Midkine (mdka), Danio rerio

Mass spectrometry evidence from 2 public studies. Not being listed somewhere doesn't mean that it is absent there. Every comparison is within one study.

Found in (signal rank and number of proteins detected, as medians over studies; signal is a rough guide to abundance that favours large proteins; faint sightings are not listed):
larval trunk | #2200 of 5700 (1 study)

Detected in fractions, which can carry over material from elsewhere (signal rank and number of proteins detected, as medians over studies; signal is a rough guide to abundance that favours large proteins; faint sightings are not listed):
lens, cortex | #450 of 1600 (1 study)

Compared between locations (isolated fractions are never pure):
lens of adult wild-type AB zebrafish; lens nucleus vs lens cortex: 2.4-fold lower (n=3)